## Ear6 (Ear6 protein), Mus musculus

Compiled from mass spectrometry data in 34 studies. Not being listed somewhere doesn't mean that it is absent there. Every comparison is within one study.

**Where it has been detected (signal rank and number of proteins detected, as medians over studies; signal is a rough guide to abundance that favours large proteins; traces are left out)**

• splenic red pulp macrophages  #31 of 6400 (1 study)
• lineage-negative bone marrow cells  #25 of 4000 (1 study)
• blood myeloid cells  #72 of 6000 (1 study)
• bone marrow  #150 of 2600 (3 studies, 40 to 390)
• calvaria  #340 of 4600 (1 study)
• preosteoclasts  #570 of 5600 (1 study)
• pelvis  #620 of 6100 (1 study)
• forearm bone  #660 of 6400 (1 study)
• bone marrow inflammatory monocytes  #820 of 6700 (1 study)
• femur  #860 of 6200 (1 study)
• spleen  #1100 of 7900 (4 studies, 50 to 3400)
• cecal submucosal edema  #640 of 2100 (1 study)
• hepatocellular carcinoma tumor  #490 of 1100 (1 study)
• stomach  #1300 of 7700 (1 study)
• peritoneal macrophages  #1300 of 6800 (1 study)
• lung neutrophils  #980 of 3800 (1 study)
• bone marrow neutrophils  #1100 of 3400 (1 study)
• intestine  #1700 of 7800 (2 studies)
• skeletal muscle  #2100 of 4600 (1 study)
• CD4+ T cells  #3200 of 7100 (3 studies, 1800 to 4100)
• blood progenitor cells  #3800 of 8300 (1 study)
• liver  #3500 of 6600 (5 studies, 1400 to 3800)
• thymus  #4200 of 8000 (1 study)
• ileum  #3800 of 6100 (1 study)
• intestinal epithelial cells  #5000 of 7300 (1 study)

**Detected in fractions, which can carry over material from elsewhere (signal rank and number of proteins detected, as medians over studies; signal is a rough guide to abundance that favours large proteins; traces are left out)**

• bone marrow neutrophils, neutrophil extracellular traps  #190 of 4600 (1 study)
• bone marrow neutrophils, neutrophil extracellular traps (Mus musculus with SFTS virus)  #430 of 4200 (1 study)

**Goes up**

• distal colon of mice; treated vs untreated: 9.6x (n=8)
• paraffin-embedded ileum of female C57BL/6 mice; Schistosoma mansoni infection (7 weeks) vs uninfected: quantified only in week 7 infected (n=3)
• paraffin-embedded ileum of female C57BL/6 mice; 7 weeks vs 5 weeks after Schistosoma mansoni infection: quantified only in week 7 infected (n=3)
• Lin-negative leukemia stem cells sorted from spleens of leukemic mice; Slc6a6 (TauT) knockout vs wild type: 3.6x (n=5)
• liver of mice; CDAHFD vs regular chow: 2.1x (n=6)
• livers of adult female mice after 24 h fasting; hepatocyte Tsc1 knockout with RagA GTP vs wild type: 1.5x (n=4)
• pancreas of mice; cerulein-induced acute pancreatitis vs sham: 9.5x (n=6)
• proximal colon of mice; treated vs untreated: 6.8x (n=8)
• back skin of mice; old vs young: 2x (n=4)
• spleen of C57BL/6J mice; 4 weeks vs 1 week of age: 3.3x (n=10)

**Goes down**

• FACS-sorted blood progenitor cells from mice; GATA-2 -77 enhancer mutant vs wild type: 20x (n=3)
• liver of C57BL/6J mice; 4 weeks vs 1 week of age: 3.5x (n=10)

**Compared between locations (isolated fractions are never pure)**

• Mus musculus nuclear extract; lung vs liver, ZT10: 5x higher (n=3)